## Escherichia coli kdsD (Arabinose 5-phosphate isomerase KdsD) [P45395]

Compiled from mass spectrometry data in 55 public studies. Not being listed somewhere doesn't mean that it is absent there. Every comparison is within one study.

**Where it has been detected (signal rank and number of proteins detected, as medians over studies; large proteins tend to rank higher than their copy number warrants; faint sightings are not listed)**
• cultured cells — no. 840 of 1900 (46 studies, middle half 760 to 970)
• cultured cells (Escherichia coli with Escherichia phage hildybeyeler) — no. 990 of 2400 (1 study)
• cultured cells (Escherichia coli with Escherichia virus T7) — no. 1100 of 2700 (1 study)
• cultured cells (Escherichia coli with Piromyces finnis) — no. 1000 of 1600 (1 study)
• biofilm — no. 1300 of 2200 (2 studies, 950 to 1600)
• biofilm (Proteus mirabilis with Escherichia coli) — no. 2300 of 5300 (1 study)
• biofilm (Proteus mirabilis with Escherichia coli with Enterococcus faecalis) — no. 2600 of 5700 (1 study)

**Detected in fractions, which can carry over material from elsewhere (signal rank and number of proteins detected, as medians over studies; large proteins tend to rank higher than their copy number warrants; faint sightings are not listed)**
• cultured cells, soluble high molecular weight fraction — no. 470 of 1800 (1 study)

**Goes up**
• nitroxoline-resistant mutant M10 vs wild type, in Escherichia coli ATCC 25922 grown to early stationary phase in Mueller-Hinton broth: 2.1x (n=4)
• glucose plus casamino acids vs glucose only, strain LY177, in Escherichia coli cells grown in M9 minimal medium: 1.9x (n=3)
• stationary phase (22 h) vs exponential phase (3 h), in Escherichia coli BLR(DE3) cells grown in Luria Bertani broth: 2.5x (n=5)

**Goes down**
• 90 min outgrowth vs stationary phase (0 min), in Escherichia coli K-12 cells growing in LB: quantified only in 0 min (n=2)
• K4M-derived strains (cnFDH) vs K4e parent (psFDH), during mevalonate production, in formatotrophic engineered Escherichia coli strains carrying a mevalonate pathway plasmid, grown on formate and glucose: 2.8x (n=4)
• K4M* strain vs K4e parental strain, during mevalonate production, in engineered formatotrophic Escherichia coli K4 strains carrying the mevalonate pathway plasmid: 2.8x (n=4)
• evolved K4Me1 vs K4e parental strain, during mevalonate production, in engineered formatotrophic Escherichia coli K4 strains carrying the mevalonate pathway plasmid: 2.9x (n=4)
• evolved K4Me2 vs K4e parental strain, during mevalonate production, in engineered formatotrophic Escherichia coli K4 strains carrying the mevalonate pathway plasmid: 2.3x (n=4)

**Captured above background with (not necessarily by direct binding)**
• phosphohistidine analog probe pull-down vs methyl control probe pull-down, in photoaffinity probe streptavidin pull-downs from Escherichia coli K-12 lysate: 27x (n=3)